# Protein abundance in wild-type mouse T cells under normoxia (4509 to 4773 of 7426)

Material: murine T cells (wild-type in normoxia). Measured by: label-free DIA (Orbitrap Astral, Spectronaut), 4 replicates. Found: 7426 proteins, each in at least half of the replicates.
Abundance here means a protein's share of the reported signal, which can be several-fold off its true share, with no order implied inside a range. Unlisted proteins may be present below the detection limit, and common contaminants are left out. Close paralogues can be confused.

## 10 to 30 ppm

Acp5
Actr8
Aen
Agpat1
Airim
Akap9
Akr1b8
Ankrd54
Arb2a
Arhgap26
Arl14ep
Arl6
Asf1a
Ate1
Atf2
Atf7
Atm
Atp6v0a2
Atpaf2
Avl9
Bag4
Bard1
Bhlhe40
Bloc1s1
Brca1
Brms1
Bst2
C2cd2l
Card19
Castor1
Cbx8
Ccdc51
Cd37
Cdc20
Cenpa
Cep43
Cfap298
Cgas
Chchd5
Chmp7
Ciao3
Ckap2l
Cnot6
COA4
Commd5
Commd8
Cox6a1
Cript
Crtc3
Cstf2t
Ctnna1
Cyb5r4
Cytip
Dapk2
Dennd1c
Dmac1
Dock5
Dph2
Drosha
Ect2
Eif2ak3
Elp5
Emc10
Enah
Ep400
Erc1
Ercc4
Fbxo38
Fbxo6
Foxo1
Fuca1
Fyttd1
Gabpb1
Gcfc2
Gdpgp1
Gem
Gemin6
Gna11
Gnpda2
Gns
Gosr1
Gps2
Gripap1
Gstk1
Gtf2a1
Gtf2h3
Haus2
Hscb
Hsd17b8
Ipo8
Irak4
Ireb2
Irf8
Itprid2
Jmjd6
Kat6b
Kat8
Katnb1
Kdelr1
Kdm5b
Kif18b
Kif20a
Klrd1
Kmt2d
Knl1
Kras
Lars2
Lgalsl
Lpin1
Lrp8
Lsm14b
Marf1
Mcat
Mcfd2
Mea1
Mecp2
Med11
Med16
Med19
Med22
Mettl6
Micos13
Mis12
Mkln1
Mmut
Mospd2
Mpp2
Mrpl32
Mrps24
Mrps25
Mthfs
Mtmr12
Ncoa2
Ndufaf7
Ndufb8
Nedd9
Net1
Nfrkb
Nfx1
Nipsnap2
Nr2c2
Nr2c2ap
Nrbf2
Nsl1
Nudt14
Nuf2
Numb
Orc6
Parp10
Paxip1
Pcbd2
Pcolce
Peds1
Pex3
Pfkfb2
Pimreg
Pip5k1a
Pofut1
Polk
Polr3b
Ppm1h
Ppp1r13l
Ppp4r1
Prkdc
Prr11
Prrc2b
Pts
Q8C5K5, Uncharacterized protein CXorf38 homolog
Q8WUR0, Protein C19orf12 homolog
Q91V76, Ester hydrolase C11orf54 homolog
R3hdm2
Rab11fip1
Rabep1
Rad51
Rap2c
Rars2
Rasa4
Rasgrp1
Rbbp9
Rbm12b2
Recql5
Ric1
Ric8b
Rin3
Riok2
Rnf123
Rnf14
Rnf169
Rnf25
Rprd1a
Rras
Rufy1
Serinc3
Sgpp1
Shprh
Slc27a4
Slc39a6
Smpd1
Snap47
Snx15
Spast
Spg7
Sppl2a
Spryd4
Srfbp1
Stau1
Stk38l
Strada
Sts
Stx17
Stx4
Stx6
Stxbp3
Supt20h
Surf1
Surf2
Syne1
Sypl1
Taf2
Taf5l
Tanc1
Taok1
Tatdn1
Tbc1d2b
Tbc1d5
Tep1
Tex2
Tfeb
Timm10b
Tm9sf1
Tmbim6
Tmem115
Tmem41b
Tmf1
Tnfrsf4
Tonsl
Tor2a
Trim12a
Trim21
Trim24
Tube1
Ubac1
Ube2f
Uevld
Uprt
Uqcc2
Usp38
Uxt
Vipas39
Vps16
Vps52
Wdr45
Wdtc1
Wwp1
Yipf5
Ypel5
Yrdc
Zdhhc6
Zer1
Zmynd11
Znf48
Znhit3
Znrf2
Zyg11b
Zzef1